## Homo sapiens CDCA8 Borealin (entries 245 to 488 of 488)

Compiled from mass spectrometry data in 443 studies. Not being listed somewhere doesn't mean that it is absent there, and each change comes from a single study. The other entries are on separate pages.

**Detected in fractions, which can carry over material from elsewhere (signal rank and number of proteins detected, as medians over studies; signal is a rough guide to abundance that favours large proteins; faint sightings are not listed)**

KE-37 cells, centrosomes	#830 of 3000 (1 study)
U2OS cells, nucleus	#840 of 3100 (1 study)
Huh7 cells, nucleus	#1100 of 4200 (1 study)

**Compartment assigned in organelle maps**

nucleus	U2OS cells, NCI-H1975 cells, NCI-H2009 cells, NCI-H727 cells, HEK293 cells
nucleus, including nucleolus	HCC827 cells, NCI-H322 cells, U251 cells

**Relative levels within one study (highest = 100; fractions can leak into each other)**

HCC1954 cells 100, HCC1569 cells 90, BT-549 cells 90, HCC1187 cells 78, down to SK-BR-3 cells 46
SUM149PT cells 100, CAL-51 cells 88, HCC1143 cells 76, HCC38 cells 73, down to HCC1419 cells 49
embryonic stem cells 100, foreskin fibroblasts 53, embryoid bodies 53
RS4;11 cells 100, HEL92.1.7 cells 88, PL-21 cells 82, SD-1 cells 78, down to MV4-11 cells 23
SK-MEL-3 cells 100, SK-MEL-1 cells 64, SH-4 cells 42, RPMI-7951 cells 41, down to A375 cells 15
COR-L24 cells 100, KYSE-270 cells 60, SU.86.86 cells 46, TT cells 31
induced pluripotent stem cells 100
Jurkat cells 100, HEK293T cells 76, CAL-33 cells 49, SK-N-AS cells 37
HLE cells 100, HuH-6 cells 91, PH5CH hepatocytes 90, HLF cells 86, down to HepG2 cells 19
BLM cells 100, K562 cells 94, Jurkat cells 72, LPS141 cells 70, down to MCF7 cells 28
PH5CM-LTb1 cells 100, PH5CH-LTm cells 99, HLE cells 84, Huh-6 cells 76, down to HepG2 cells 16
GIN31 cells 100, GIN8 cells 87, GIN28 cells 76, astrocytes 30
fractions of neural stem cells: nucleus 100, whole 20, cytosol 13
fractions of MDA-MB-231 cells: motile vesicles 100, blebbisomes 71, large extracellular vesicles 65, small extracellular vesicles 34

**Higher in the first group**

gemcitabine (20 nM, 24 h) vs untreated [human A375 melanoma cells]: 1.6-fold (n=3)
CR-1-31-B (10 nM, 36 h) vs DMSO [human A375 melanoma cells]: 2-fold (n=4)
EBV infection (4 days) vs uninfected [primary B cells isolated from human peripheral blood and cultured]: 6.7-fold (n=3)
EBV infection (7 days) vs uninfected [primary B cells isolated from human peripheral blood and cultured]: 5.8-fold (n=3)
EBV infection (14 days) vs uninfected [primary B cells isolated from human peripheral blood and cultured]: 4.6-fold (n=3)
EBV infection (28 days) vs uninfected [primary B cells isolated from human peripheral blood and cultured]: 3.8-fold (n=3)
covalent PIN1 inhibitor CL41 vs DMSO [cultured human cells]: 1.3-fold (n=2)
FBL knockdown vs scrambled control, 48 h [cultured human cells]: 1.4-fold (n=3)
polychromatophilic stage vs late basophilic stage [FACS-sorted erythroid cells from in vitro differentiation of human CD34+ hematopoietic stem and progenitor cells]: 1.6-fold (n=4)
doxycycline induction of GFP-TDP-43 wild type vs uninduced [human HEK-293 cells with a doxycycline-inducible GFP-TDP-43 wild type transgene]: 1.6-fold (n=4)
hypoxia (1% O2, 1 week) vs normoxia (21% O2) [human HEK293 wild-type cells]: 1.7-fold (n=3)
MLN4924 (2 µM, 24 h) vs DMSO [human HEK293T cells]: 2.1-fold (n=3)
chronic heat stress 39 °C for 1 day vs 37 °C, wild type [human HEK293T cells]: 3.1-fold (n=3)
chronic heat stress 39 °C for 1 day vs 37 °C, Hsp90α knockout [human HEK293T cells]: 2-fold (n=3)
MLN4924 vs DMSO in complete medium [human HEK293T cells]: 2.9-fold (n=4)
MG132 vs DMSO in cysteine-free medium [human HEK293T cells]: 2.3-fold (n=4)
MLN4924 vs DMSO in cysteine-free medium [human HEK293T cells]: 2.4-fold (n=4)
HCMV infection (48 h) vs mock, in wild-type cells [human HFF-1 foreskin fibroblasts]: 3.3-fold (n=4)
HCMV infection (72 h) vs mock, in ZAP knockout cells [human HFF-1 foreskin fibroblasts]: quantified only in KO HCMV 72h (n=4)
MG132 (from 2 h after infection) vs no MG132, in vaccinia virus infection at 12 h [human HFFF-TERT fibroblasts]: 1.6-fold (n=3)
narciclasine (24 h) vs DMSO [human HMC3 microglial cells]: 1.5-fold (n=3)
NCGC-6782 (1 µM, 24 h) vs DMSO [human HT-1080 cells]: 2-fold (n=4)
6 h (S phase) vs 0 h after release from palbociclib arrest [human hTERT-RPE-1 cells synchronised with palbociclib]: 2.1-fold (n=2)
10 h (G2) vs 0 h after release from palbociclib arrest [human hTERT-RPE-1 cells synchronised with palbociclib]: 3.8-fold (n=2)
15 h (M/early G1) vs 0 h after release from palbociclib arrest [human hTERT-RPE-1 cells synchronised with palbociclib]: 6.5-fold (n=2)
day 1 vs day 0 of neuronal differentiation [H9 human embryonic stem cells differentiating into induced neurons by NGN2 induction]: 1.6-fold (n=2)
day 2 vs day 0 of neuronal differentiation [H9 human embryonic stem cells differentiating into induced neurons by NGN2 induction]: 1.4-fold (n=2)
pro-fibrotic conditions (no bFGF, higher seeding density) vs control (bFGF) [decellularized extracellular matrix deposited by iPSC-derived cardiac fibroblasts]: 3-fold (n=3)
pitavastatin plus GGPP vs pitavastatin alone, in BRAF-inhibitor resistant cells [human K029A melanoma cells]: 1.7-fold (n=3)
squamous cell carcinoma vs adenocarcinoma [early-stage non-small cell lung cancer tumours]: 1.4-fold (n=32)
large cell carcinoma vs adenocarcinoma [early-stage non-small cell lung cancer tumours]: 1.8-fold (n=22)
large cell neuroendocrine carcinoma vs adenocarcinoma [early-stage non-small cell lung cancer tumours]: 3.1-fold (n=10)
co-culture with neural progenitor cells vs spheroids alone [human MCF-7 breast cancer cells FACS-sorted from 3D spheroids]: 1.9-fold (n=4)
cisplatin-resistant vs cisplatin-sensitive [human MDA-MB-231 triple-negative breast cancer cells]: 1.7-fold (n=3)
CX-5461 (18 h) vs untreated [human MDA-MB-231 breast cancer cells]: 1.8-fold (n=5)
CD44 siRNA knockdown vs control [human MDA-MB-468 breast cancer cells]: 1.4-fold (n=3)
talazoparib (50 nM, 48 h) vs DMSO [human MEL202 uveal melanoma cells with SF3B1 R625G mutation]: 2-fold (n=3)
wheldone (1 µM, 24 h) vs DMSO [human OV231 ovarian cancer cells]: 2.6-fold (n=3)
wheldone (1 µM, 24 h) vs DMSO [human OV81.2 ovarian cancer cells]: 1.9-fold (n=3)
wheldone (1 µM, 24 h) vs DMSO [human OVCAR3 ovarian cancer cells]: 2.1-fold (n=3)
500 nM brequinar (7 days) vs DMSO [human PaTu-8902 pancreatic cancer cells]: 1.3-fold (n=3)
5 uM brequinar (24 h) vs DMSO [human PaTu-8988T pancreatic cancer cells]: 1.3-fold (n=3)
PC3 prostate cancer cells vs benign RWPE-1 cells, both in MEM [human PC3 prostate cancer cells vs human RWPE-1 benign prostate epithelial cells]: 1.7-fold (n=3)
JNJ-64619178 plus indisulam (96 h) vs DMSO [human PSN1 pancreatic cancer cells]: 1.7-fold (n=8)
STAU1 knockdown vs control [human RD embryonal rhabdomyosarcoma cells]: 2-fold (n=3)
KSFM vs MEM culture medium in RWPE-1 cells [human RWPE-1 benign prostate epithelial cells]: 2.2-fold (n=3)
VZV infection (30 h) vs uninfected [human SK-N-BE2 neuroblastoma cells]: 1.6-fold (n=4)
DON vs untreated [human U1 promonocytic cells latently infected with HIV-1]: 1.4-fold (n=3)
10 µM ALGERNON (72 h) vs untreated [human U251 glioblastoma cells]: 1.7-fold (n=3)
temozolomide for 6 days vs untreated [human U251 glioblastoma cells under continuous temozolomide treatment]: 1.7-fold (n=5)
CPSF6 knockdown vs non-silencing control, both at 32 °C [human U-2 OS osteosarcoma cells]: 3.5-fold (n=4)
32 °C vs 37 °C in CPSF6 knockdown cells [human U-2 OS osteosarcoma cells]: 3.7-fold (n=4)
H2O2 (20 min) vs untreated [chromatin fraction of human U2OS cells]: 1.5-fold (n=4)
H2O2 (60 min) vs untreated [chromatin fraction of human U2OS cells]: 1.9-fold (n=4)
DON vs untreated [human U937 promonocytic cells]: 1.4-fold (n=3)

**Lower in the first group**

6 Gy irradiation (48 h) vs untreated, in PBRM1 knockout cells [human 1BR3-hTERT immortalized fibroblasts]: 2.7-fold (n=2)
PeS-9 (4 µM, 48 h) vs DMSO vehicle [human 22Rv1 prostate cancer cells]: quantified only in DMSO 48 h (n=3)
gemcitabine plus JNK-IN-8 vs gemcitabine alone [human A375 melanoma cells]: 1.6-fold (n=3)
vemurafenib (24 h) vs untreated [human A375 melanoma cells]: 2.9-fold (n=3)
gefitinib (48 h) vs untreated, both with control siRNA [human A431 epidermoid carcinoma cells]: 1.4-fold (n=3)
dexamethasone (1 µM, 48 h) vs untreated [human A549 lung adenocarcinoma cells]: 3.8-fold (n=4)
LPS (24 h) vs untreated [differentiated polarized monolayers of human ARPE-19 cells]: 1.6-fold (n=3)
tazemetostat vs DMSO, wild-type HIV-1 infection [human CD4+ T cells infected in vitro with wild-type HIV-1]: 2.9-fold (n=6)
day 43 vs day 0 of differentiation [human cerebral organoids derived from stem cells]: 1.9-fold (n=4)
day 70 vs day 0 of differentiation [human cerebral organoids derived from stem cells]: 2.1-fold (n=4)
day 120 vs day 0 of differentiation [human cerebral organoids derived from stem cells]: 2-fold (n=4)
doxycycline-induced EWSR1-FLI1 knockdown vs untreated [human CHLA-10 Ewing sarcoma cells with doxycycline-inducible EWSR1-FLI1 shRNA]: 1.7-fold (n=3)
cortical organoids (IDMA medium) vs undifferentiated iPSCs [10-week cortical organoids differentiated from human induced pluripotent stem cells vs human induced pluripotent stem cells (UCLiOO017-A-1 line)]: quantified only in iPSC (n=3)
Torin vs DMSO [cultured human cells (FamB set)]: 1.4-fold (n=4)
14 days of differentiation (PBS) vs undifferentiated [human neural stem cells differentiated in culture for 14 days vs human neural stem cells in culture]: 2.2-fold (n=3)
embryoid body differentiation vs undifferentiated stem cells [embryoid bodies differentiated from human H9 embryonic stem cells vs human H9 embryonic stem cells]: 1.4-fold (n=3)
embryoid body differentiation vs undifferentiated stem cells [embryoid bodies differentiated from human HS980 embryonic stem cells vs human HS980 embryonic stem cells]: 1.9-fold (n=3)
orthochromatic stage vs polychromatophilic stage [FACS-sorted erythroid cells from in vitro differentiation of human CD34+ hematopoietic stem and progenitor cells]: 2.2-fold (n=4)
5 µM FRB44 vs untreated [patient-derived GNS166 glioma stem cells cultured as adherent neural stem cell cultures]: 4.6-fold (n=4)
5 µM FRB56 vs untreated [patient-derived GNS166 glioma stem cells cultured as adherent neural stem cell cultures]: 3.7-fold (n=4)
gefitinib-resistant HCC827/GR vs parental HCC827 [human HCC827 lung adenocarcinoma cells]: quantified only in HCC827 parental (n=3)
TGFB1 (10 ng/mL, 48 h) vs untreated [human HCCLM3 hepatocellular carcinoma cells]: quantified only in untreated (n=3)
BI03058451 (1 µM, 24 h) vs DMSO [human HEK293 cells]: 1.5-fold (n=3)
cycloheximide (100 µg/ml, 24 h) vs DMSO [human HEK293 cells]: 1.5-fold (n=3)
CC-885 (1 µM, 24 h) vs DMSO [human HEK293 cells]: 1.4-fold (n=3)
AOX expression in COX6B1 knockout vs COX6B1 knockout [human HEK293 cells]: 1.6-fold (n=3)
acetaminophen vs DMSO vehicle [human HepG2 hepatoma cells]: 1.6-fold (n=3)
MVA infection with cytosine arabinoside (18 h) vs mock-infected [human HFFF-TERT telomerase-immortalised foreskin fibroblasts]: 1.6-fold (n=2)
CD44 siRNA knockdown vs control [human Hs578T breast cancer cells]: 1.6-fold (n=3)
PHD2 and GSTP1 double knockout vs control [human HT29 colorectal cancer cells]: 2.4-fold (n=3)
replicative senescent vs proliferative [NP-40-insoluble fraction of human IMR90 lung fibroblasts]: 3.1-fold (n=4)
replicative senescent vs proliferative, both ATP-supplemented [NP-40-insoluble fraction of human IMR90 lung fibroblasts]: 3.1-fold (n=4)
replicative senescent vs proliferative [total lysate of human IMR90 lung fibroblasts]: 2.8-fold (n=4)
Inflachromene (5 days) vs untreated [proliferative early-passage human IMR90 lung fibroblasts]: quantified only in untreated (n=3)
hydrogen peroxide (2 h, lysed 24 h later) vs untreated [proliferative early-passage human IMR90 lung fibroblasts]: 2.6-fold (n=3)
replicative senescence vs proliferative cells [human IMR90 lung fibroblasts]: 1.9-fold (n=4)
replicative senescence vs proliferative [human IMR90 lung fibroblasts]: 1.6-fold (n=4)
Ngn2-induced neurons (18 days) vs hiPSCs [human hiPSC-derived Ngn2-induced neurons vs human hiPSCs]: 11-fold (n=2)
day 4 vs day 0 of neuronal differentiation [H9 human embryonic stem cells differentiating into induced neurons by NGN2 induction]: 1.4-fold (n=2)
day 8 vs day 0 of neuronal differentiation [H9 human embryonic stem cells differentiating into induced neurons by NGN2 induction]: 2.7-fold (n=2)
day 10 vs day 0 of neuronal differentiation [H9 human embryonic stem cells differentiating into induced neurons by NGN2 induction]: 3.5-fold (n=2)
day 12 vs day 0 of neuronal differentiation [H9 human embryonic stem cells differentiating into induced neurons by NGN2 induction]: 1.8-fold (n=2)
day 7 of neuronal induction vs undifferentiated iPSCs [human iPSC-derived cells carrying doxycycline-inducible NGN2, cultured feeder-free]: quantified only in iPSC (n=3)
day 14 of neuronal induction vs undifferentiated iPSCs [human iPSC-derived cells carrying doxycycline-inducible NGN2, cultured feeder-free]: 7.8-fold (n=3)
day 60 vs day 5 of maturation, wild type [human iPSC-derived cardiomyocytes]: quantified only in WT day 5 (n=3)
day 60 vs day 5 of maturation, cTnC D65A mutant [human iPSC-derived cardiomyocytes]: quantified only in D65A day 5 (n=3)
day 17 of differentiation vs day 0 [human induced pluripotent stem cells differentiated into keratinocytes in culture]: 4-fold (n=5)
day 7 of neuronal differentiation vs undifferentiated iPSCs [human KOLF2.1J iPSCs differentiated into neurons in culture]: 6.8-fold (n=5)
day 10 of neuronal differentiation vs undifferentiated iPSCs [human KOLF2.1J iPSCs differentiated into neurons in culture]: 8.6-fold (n=5)
day 14 of neuronal differentiation vs undifferentiated iPSCs [human KOLF2.1J iPSCs differentiated into neurons in culture]: 19-fold (n=5)
day 21 of neuronal differentiation vs undifferentiated iPSCs [human KOLF2.1J iPSCs differentiated into neurons in culture]: 11-fold (n=5)
day 28 of neuronal differentiation vs undifferentiated iPSCs [human KOLF2.1J iPSCs differentiated into neurons in culture]: 5.3-fold (n=5)
day 5 vs day 0 of doxycycline-induced NGN3 differentiation [human NGN3-inducible iPSC-derived neurons (NGN3m line) differentiated in culture]: 2.7-fold (n=3)
day 5 vs day 3 of doxycycline-induced NGN3 differentiation [human NGN3-inducible iPSC-derived neurons (NGN3m line) differentiated in culture]: 2.6-fold (n=3)
day 4 of differentiation vs day 0 iPSCs [human Ff-I01 iPSCs differentiated into hepatocyte-like cells in 2D culture]: 3.7-fold (n=2)
day 7 of differentiation vs day 0 iPSCs [human Ff-I01 iPSCs differentiated into hepatocyte-like cells in 2D culture]: 2.1-fold (n=3)
day 9 of differentiation vs day 0 iPSCs [human Ff-I01 iPSCs differentiated into hepatocyte-like cells in 2D culture]: 1.8-fold (n=3)
day 11 of differentiation vs day 0 iPSCs [human Ff-I01 iPSCs differentiated into hepatocyte-like cells in 2D culture]: 3.2-fold (n=3); this study has 3 more such comparisons
CTL019 CAR-T cells (3 days) vs no CAR-T cells, non-targeting control [human JeKo-1 mantle cell lymphoma cells with CRISPR activation]: 1.8-fold (n=3)
pitavastatin (24 h) vs DMSO, in BRAF-inhibitor resistant cells [human K029A melanoma cells]: 1.6-fold (n=3)
PMA vs untreated, in SNORD91A-inactivated cells [human K562 cells with SNORD91A gene inactivated]: 1.7-fold (n=4)
ATP6V1E1 knockdown vs non-targeting control [lysosomes isolated by Lyso-IP from human K562 CRISPRi cells (total lysosomal extract)]: 2-fold (n=3)
differentiation day 1 (24 h) vs proliferating myoblasts (day -1) [immortalized human KM155C25 skeletal muscle satellite cells]: 1.9-fold (n=3)
LNCaP prostate cancer cells vs benign RWPE-1 cells, both in MEM [human LNCaP prostate cancer cells vs human RWPE-1 benign prostate epithelial cells]: 3-fold (n=3)
compound T (48 h) vs DMSO [human LNCaP cells]: 3-fold (n=3)
TGF-β1 (10 days) vs untreated [human MCF10A cells]: 1.4-fold (n=2)
STARD7 shRNA knockdown vs control shRNA [human MCF7 breast cancer cells]: 5.4-fold (n=3)
palbociclib (7 days) vs DMSO, in serum-containing medium [human MDA-MB-231 breast cancer cells]: 4-fold (n=2)
palbociclib (7 days) vs DMSO, serum-free medium for the last 24 h [human MDA-MB-231 breast cancer cells]: 3.6-fold (n=3)
actinomycin D (18 h) vs untreated [human MDA-MB-231 breast cancer cells]: 1.8-fold (n=5)
doxycycline-induced EWSR1-FLI1 knockdown vs untreated [human MHH-ES-1 Ewing sarcoma cells with doxycycline-inducible EWSR1-FLI1 shRNA]: 1.5-fold (n=3)
JPH203 vs untreated [human MIA PaCa-2 pancreatic cancer cells]: 1.4-fold (n=3)
palbociclib (24 h) vs DMSO [human MM.1S multiple myeloma cells]: 1.5-fold (n=2)
YKL-06-102 (24 h) vs DMSO [human MM.1S multiple myeloma cells]: 1.4-fold (n=2)
100 nM crenolanib vs DMSO control [extracellular vesicles secreted by human MOLM-14 acute myeloid leukemia cells]: 2.5-fold (n=3)
10 nM crenolanib plus 50 nM HPI-1 vs DMSO control [extracellular vesicles secreted by human MOLM-14 acute myeloid leukemia cells]: 1.9-fold (n=3)
ALKAL2 with lorlatinib vs ALKAL2 alone, 24 h [human NB1 neuroblastoma cells]: 1.5-fold (n=2)
IFN-γ (48 h) vs no IFN-γ, both with negative control siRNA [human NCI-H1944 lung adenocarcinoma cells]: 1.3-fold (n=3)
IFN-γ (24 h) vs no IFN-γ, both with PTP4A1 siRNA [human NCI-H1944 lung adenocarcinoma cells]: 1.5-fold (n=3)
IFN-γ (48 h) vs no IFN-γ, both with PTP4A1 siRNA [human NCI-H1944 lung adenocarcinoma cells]: 1.8-fold (n=3)
compound T (48 h) vs DMSO [human NCI-H660 cells]: 1.9-fold (n=3)
day 21 neural stem cells vs day 0 iPSCs [3D neural stem cell spheroids derived from human SBAD2 iPSCs by neural induction vs human SBAD2 induced pluripotent stem cells]: quantified only in hiPSC D0 (n=5)
doxycycline-induced CDS2 knockout vs DMSO vehicle [human OMM2.5 uveal melanoma cells expressing Cas9 with a doxycycline-inducible CDS2 sgRNA]: 2.9-fold (n=3)
MEK inhibitor (72 h) vs DMSO [human high-grade serous ovarian cancer cells]: 3.1-fold (n=3)
RMC-7977 (24 h) vs DMSO [human PANC-1 pancreatic cancer cells]: 2.1-fold (n=3)
RMC-7977 (168 h) vs DMSO [human PANC-1 pancreatic cancer cells]: 2.4-fold (n=3)
sotorasib (3 days) vs DMSO [human pancreatic ductal adenocarcinoma cells]: 1.6-fold (n=3)
sotorasib (5 days) vs DMSO [human pancreatic ductal adenocarcinoma cells]: 1.9-fold (n=3)
compound T (48 h) vs DMSO [human PC3 cells]: 4.2-fold (n=3)
β-boswellic acid (50 µM, 48 h) vs untreated [human PC-3 prostate cancer cells]: 4.1-fold (n=3)
day 3 vs day 0 of neuronal induction, 2D culture [human ReNcell neural stem cells differentiated into neurons]: 21-fold (n=2)
day 8 vs day 0 of neuronal induction, 2D culture [human ReNcell neural stem cells differentiated into neurons]: 10-fold (n=2)
day 18 vs day 0 of neuronal induction, 2D culture [human ReNcell neural stem cells differentiated into neurons]: 4.4-fold (n=2)
day 3 vs day 0 of neuronal induction, 3D culture [human ReNcell neural stem cells differentiated into neurons]: 2.5-fold (n=2); this study has 2 more such comparisons
FT671 vs DMSO, undifferentiated [human SH-SY5Y neuroblastoma cells]: 1.8-fold (n=3)
differentiation for 10 days vs undifferentiated, wild type [human SH-SY5Y neuroblastoma cells]: quantified only in WT undifferentiated (n=3)
10-fold excess cysteine vs complete medium (24 h) [human SKBR3 cells]: 2.1-fold (n=3)
hypoxia vs normoxia, both at pH 6.4 [human SW1222 colorectal cancer cells]: 2-fold (n=3)
acidic pH 6.4 vs pH 7.4, both in hypoxia [human SW1222 colorectal cancer cells]: 2-fold (n=3)
2% DMSO vs N2B27 medium without DMSO [human naive pluripotent stem cells differentiated in 2D culture toward trophectoderm]: 2-fold
Nutlin-3a (24 h) vs DMSO, in parental cells [human U2OS osteosarcoma cells]: 4.6-fold (n=10)
Nutlin-3a (24 h) vs DMSO, in RFX7 knock-out cells [human U2OS osteosarcoma cells]: 8.7-fold (n=10)
TBXT-inhibiting DARPin D4 vs control DARPin E3_5, both with IGFBP3 knockout [human UM-Chor1 chordoma cells expressing Cas9]: quantified only in IGFBP3 KO (n=3)
1 nM R1881 for 28 h vs DMSO [human VCaP prostate cancer cells after 2 days in hormone-deprived medium]: 1.6-fold (n=3)
100 mM ethanol for 48 h vs untreated [human VL-17A cells (HepG2 derivative overexpressing alcohol dehydrogenase and CYP2E1)]: 2.3-fold (n=5)
etoposide-resistant WERI-ETOR vs parental WERI-RB1 [human WERI-RB1 retinoblastoma cells]: 2-fold (n=5)

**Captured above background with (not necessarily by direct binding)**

GFP-ELOF1 pull-down vs GFP alone, after UV [GFP pull-downs from chromatin-enriched fractions of human cells]: 6.9-fold (n=4)
mutant GFP-ELOF1 pull-down vs GFP alone, after UV [GFP pull-downs from chromatin-enriched fractions of human cells]: 14-fold (n=4)
1 µM EdU vs no EdU [EdU-labelled chromatin pull-downs from human cultured cells]: quantified only in 1 µM EdU (n=3)
50 µM EdU vs no EdU [EdU-labelled chromatin pull-downs from human cultured cells]: quantified only in 50 µM EdU (n=3)
RAF1 catalytic domain-TurboID vs GFP-TurboID, both in full medium [streptavidin pull-downs of biotinylated proteins from human cells with doxycycline-inducible TurboID fusions]: 2.1-fold (n=3)
HMGN5-GFP pull-down vs GFP alone [anti-GFP pull-downs from human Flp-In cells expressing GFP, induced with doxycycline]: 2.2-fold (n=3)
N-terminal BirA-PAX3-FOXO1 proximity labelling vs BirA alone [streptavidin pull-downs of biotinylated proteins from human HEK293T cells]: 2.7-fold (n=4)
TRMT112-BirA* pull-down vs eGFP-BirA* [BioID streptavidin pull-downs from human HEK293T cells]: 2.5-fold (n=5)
chromatosome (unmodified H1.2) pull-down vs empty beads [streptavidin-bead pull-downs from human HEK293T cell lysate]: quantified only in chromatosome unmodified (n=3)
anti-DCAF1 pull-down vs IgG pull-down, VPR08 (150)-treated cells [immunoprecipitates from human JJN3 myeloma cells]: 2.4-fold (n=3)
EZH2 ProtA-TurboID vs IgG control, after DMSO [human NCI-H69 small cell lung cancer cells]: 2.3-fold (n=3)
EdU-labelled nascent chromatin capture vs no-EdU control [EdU-labelled nascent chromatin captured by iPOC from human U2OS cells]: 7.9-fold (n=6)
TRF2 ChIP vs IgG ChIP [anti-telomere-factor ChIP pull-downs of crosslinked chromatin from human U2OS cells]: quantified only in TRF2 ChIP (n=4)
TRF2 ChIP vs IgG ChIP [anti-TRF2 ChIP from crosslinked human U2OS cells vs anti-IgG ChIP from crosslinked human U2OS cells]: quantified only in TRF2 ChIP (n=4)
TurboID-Δ40p53α pull-down vs TurboID alone [streptavidin pull-downs from human U2OS Flp-In T-REx cells expressing TurboID fusions, induced with tetracycline for 24 h]: quantified only in Δ40p53α (n=3)
H3K9me3-targeted ProtA-Turbo vs IgG-targeted control [streptavidin pull-downs after antibody-targeted ProtA-Turbo biotinylation in human U937 cells]: 7.5-fold (n=3)

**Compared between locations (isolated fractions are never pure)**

cancer-associated fibroblasts vs cancer cell lines [Homo sapiens]: 2.6-fold lower (n=3)
nucleus vs cytoplasm in mock-infected cells [Homo sapiens cultured cells]: quantified only in mock nucleus (n=4)
foreskin fibroblasts vs H9 embryonic stem cells [Homo sapiens]: 1.6-fold lower (n=3)
foreskin fibroblasts vs HS980 embryonic stem cells [Homo sapiens]: 1.9-fold lower (n=3)
nuclear vs cytoplasmic fraction, mock-infected [Homo sapiens foreskin fibroblasts]: quantified only in Nucleus mock (n=3)
nuclear fraction vs cytoplasmic fraction [Homo sapiens HEK293F cells]: quantified only in nucleus input (n=4)
HepG2 cells vs PH5CH hepatocytes [Homo sapiens]: 4.9-fold lower (n=3)
HT-29 cells vs iPSCs [Homo sapiens]: 1.3-fold lower (n=3)
HUVECs vs iPSCs [Homo sapiens]: quantified only in iPSC (n=3)
hiPS cells vs HEK293 cells, both carrying inducible KRAB-dCas9 [Homo sapiens]: 2.1-fold lower (n=3)
30,000 g pellet vs 10,000 g pellet [extracellular vesicles from conditioned medium of human Jurkat cells]: 1.7-fold lower (n=3)
100,000 g pellet vs 10,000 g pellet [extracellular vesicles from conditioned medium of human Jurkat cells]: 4.9-fold lower (n=3)
MoVes vs small EVs [extracellular vesicles from human MDA-MB-231 breast cancer cells]: 3-fold higher (n=3)
nucleus vs whole cell input [human neural stem cells]: 4.1-fold higher (n=4)
nucleus vs cytosol [human neural stem cells]: 7.4-fold higher (n=4)
RKO cells vs iPSCs [Homo sapiens]: 1.3-fold lower (n=3)

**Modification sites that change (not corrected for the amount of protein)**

K263 acetylation (Q53HL2): HDAC3 knockout with catalytically inactive HDAC3 vs wild type [human HAP1 cells]: 1.5-fold higher (n=3)
S154 phosphorylation (Q53HL2): vvDD-IL2 vaccinia virus infection vs mock [human PANC-1 pancreatic carcinoma cells]: 2.2-fold lower (n=4)
S154 phosphorylation (Q53HL2): USP7 inhibitor (2 h) vs untreated [human retinal pigment epithelial cells]: 1.3-fold higher (n=3)
S154 phosphorylation (Q53HL2): USP7 inhibitor (4 h) vs untreated [human retinal pigment epithelial cells]: 1.9-fold higher (n=2)
S154 phosphorylation (Q53HL2): okadaic acid vs untreated [human retinal pigment epithelial cells]: 1.8-fold higher (n=3)
S154 phosphorylation (Q53HL2): 8 days vs 0 min of differentiation [human pluripotent stem cells differentiating into cerebral organoids]: 1.4-fold lower (n=4)
S194 phosphorylation (Q53HL2): vvDD-IL2 vaccinia virus infection vs mock [human PANC-1 pancreatic carcinoma cells]: 2.1-fold lower (n=4)
S219 phosphorylation (Q53HL2): hypoxia and glucose deprivation vs normoxia and glucose-replete [human 5637 bladder cancer cells]: 1.7-fold lower (n=3)
S219 phosphorylation (Q53HL2): 24 h after ionizing irradiation vs not irradiated, scrambled shRNA [human ACHN kidney cancer cells with scrambled shRNA]: 6.4-fold lower (n=4)
S219 phosphorylation (Q53HL2): MRTX1257 (24 h) vs DMSO [human MIA PaCa-2 pancreatic cancer cells]: 1.3-fold lower (n=4)
S219 phosphorylation (Q53HL2): cisplatin for 24 h vs untreated, V5-CT45 cells [human OVCAR5 ovarian cancer cells]: 2-fold lower (n=4)
S219 phosphorylation (Q53HL2): vvDD-IL2 vaccinia virus infection vs mock [human PANC-1 pancreatic carcinoma cells]: 1.4-fold lower (n=4)
S219 phosphorylation (Q53HL2): DYRK1B-SFB overexpression (doxycycline, 36 h) vs DYRK1B control line [human RPE1 epithelial cells]: 3.2-fold lower (n=2)
S219 phosphorylation (Q53HL2): DYRK1A(WT)-SFB overexpression vs parental [human RPE-1 retinal pigment epithelial cells]: 3.9-fold lower (n=4)
S219 phosphorylation (Q53HL2): kinase-dead DYRK1A(K188R)-SFB vs wild-type DYRK1A-SFB overexpression [human RPE-1 retinal pigment epithelial cells]: 3.7-fold higher (n=4)
S219 phosphorylation (Q53HL2): 4 days vs 0 min of differentiation [human pluripotent stem cells differentiating into cerebral organoids]: 1.3-fold lower (n=4)
S219 phosphorylation (Q53HL2): 8 days vs 0 min of differentiation [human pluripotent stem cells differentiating into cerebral organoids]: 1.6-fold lower (n=4)
S219 phosphorylation (Q53HL2): 10 µM L41 (72 h) vs untreated [human U251 glioblastoma cells]: 1.7-fold higher (n=4)
S219 phosphorylation (Q53HL2): 10 µM ALGERNON (72 h) vs untreated [human U251 glioblastoma cells]: 1.9-fold higher (n=4)
S250 phosphorylation (Q53HL2): 30 min anti-IgM stimulation vs unstimulated, both with DMSO solvent [human BL-2 Burkitt lymphoma cells]: 1.5-fold lower (n=2)
S250 phosphorylation (Q53HL2): cisplatin for 24 h vs untreated, V5-CT45 cells [human OVCAR5 ovarian cancer cells]: 2.5-fold lower (n=4)
S250 phosphorylation (Q53HL2): okadaic acid vs untreated [human retinal pigment epithelial cells]: 1.7-fold higher (n=3)
T106 phosphorylation (Q53HL2): 30 min anti-IgM stimulation vs unstimulated, both with DMSO solvent [human BL-2 Burkitt lymphoma cells]: 2.5-fold lower (n=2)
T106 phosphorylation (Q53HL2): 10% serum (10 min) vs untreated [human cardiac myocytes (HCM) in culture]: 3.5-fold lower (n=4)
T106 phosphorylation (Q53HL2): vvDD-IL2 vaccinia virus infection vs mock [human PANC-1 pancreatic carcinoma cells]: 2.8-fold lower (n=4)
T106 phosphorylation (Q53HL2): okadaic acid vs untreated [human retinal pigment epithelial cells]: 2.1-fold higher (n=3)
T106 phosphorylation (Q53HL2): LB-100 (4 µM, 12 h) vs untreated [human SW-480 colorectal adenocarcinoma cells]: 4.8-fold higher (n=4)
T189 phosphorylation (Q53HL2): HBSS starvation (1 h) vs fed DMEM [human A549 cells]: 3-fold lower (n=6)
T189 phosphorylation (Q53HL2): 30 min anti-IgM stimulation vs unstimulated, both with DMSO solvent [human BL-2 Burkitt lymphoma cells]: 2-fold lower (n=2)
T204 phosphorylation (Q53HL2): 30 min anti-IgM stimulation vs unstimulated, both with DMSO solvent [human BL-2 Burkitt lymphoma cells]: 2.5-fold lower (n=2)
T204 phosphorylation (Q53HL2): MRTX1257 (24 h) vs DMSO [human MIA PaCa-2 pancreatic cancer cells]: 1.5-fold lower (n=4)
T204 phosphorylation (Q53HL2): vvDD-IL2 vaccinia virus infection vs mock [human PANC-1 pancreatic carcinoma cells]: 2-fold lower (n=4)